## Liver metabolites in children aged 1 to 6 years compared with infants under 1 year, post-mortem human liver

Post-mortem liver tissue from children aged one to under six years was compared with liver from infants under one year, all without clinical liver disease or liver-affecting medication. Untargeted mass spectrometry measured several hundred small molecules to track how liver metabolism develops after birth. Infancy brings large shifts in diet, from milk to solid food, and in the gut bacteria that colonize the intestine after birth.

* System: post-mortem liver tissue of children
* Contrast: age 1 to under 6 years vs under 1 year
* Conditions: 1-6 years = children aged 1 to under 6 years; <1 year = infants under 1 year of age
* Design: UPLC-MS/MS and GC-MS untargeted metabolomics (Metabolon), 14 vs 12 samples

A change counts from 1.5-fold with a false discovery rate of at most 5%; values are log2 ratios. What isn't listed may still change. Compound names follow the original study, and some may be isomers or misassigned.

Of 399 compounds compared, 1 was higher and none lower in “1-6 years” than in “<1 year”.

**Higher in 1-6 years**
molecule	log2_ratio	same_direction_in	q
p-Cresol sulfate	+3.5	12/12	0.0002

p-Cresol sulfate is formed in the liver from p-cresol, which gut bacteria produce by fermenting tyrosine, so its rise fits the maturing gut microbiota and the move to solid food after infancy. Children in the two older age groups show the same difference from infants. The infant tissues came largely from a different tissue bank than the older children's, so part of the difference could reflect sample source or handling.